## CERS2 Ceramide synthase 2, Canis lupus

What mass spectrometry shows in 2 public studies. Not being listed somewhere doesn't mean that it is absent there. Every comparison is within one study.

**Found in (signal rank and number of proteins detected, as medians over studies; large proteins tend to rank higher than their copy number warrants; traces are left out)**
- endothelial colony-forming cells | rank 2500 of 7200 (1 study)

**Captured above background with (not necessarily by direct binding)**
- anti-GFP pull-downs from MDCK-C7 cells expressing tagged human claudins or GFP; claudin 10b pull-down vs GFP alone: 2.6× (n=4)
- anti-GFP pull-downs from MDCK-C7 cells expressing tagged human claudins or GFP; claudin 12 pull-down vs GFP alone: 2.7× (n=4)
- anti-GFP pull-downs from MDCK-C7 cells expressing tagged human claudins or GFP; claudin 15 pull-down vs GFP alone: 4.4× (n=4)
- anti-GFP pull-downs from MDCK-C7 cells expressing tagged human claudins or GFP; claudin 18.1 pull-down vs GFP alone: 2.9× (n=4); this study has 2 more such comparisons